## Sus scrofa ATP13A1 – Endoplasmic reticulum transmembrane helix translocase

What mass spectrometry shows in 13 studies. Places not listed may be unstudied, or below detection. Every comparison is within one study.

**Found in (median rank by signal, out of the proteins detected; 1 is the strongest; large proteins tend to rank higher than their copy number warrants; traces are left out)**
  anterior pituitary cells [#760 of 6400 (1 study)]
  granulosa cells [#850 of 3700 (2 studies, 640 to 1100)]
  pancreas [#1400 of 6500 (2 studies, 1200 to 1500)]
  pancreatic ductal organoids [#2000 of 8300 (1 study)]
  endometrium [#1700 of 5100 (1 study)]
  duodenum [#1500 of 3500 (1 study)]
  ileum [#1500 of 3300 (1 study)]
  liver [#2000 of 5600 (1 study)]
  proximal colon [#1700 of 3500 (1 study)]
  stomach pylorus [#1600 of 3000 (1 study)]
  jejunum [#1700 of 3500 (1 study)]
  cecum [#2000 of 3500 (1 study)]
  distal colon [#1900 of 3200 (1 study)]
  longissimus dorsi muscle [#2600 of 5100 (1 study)]
  caudate nucleus [#2700 of 5100 (1 study)]
  lung [#3200 of 6100 (1 study)]
  cerebral cortex [#2900 of 4600 (1 study)]
  lung [#3000 of 4600 (1 study)]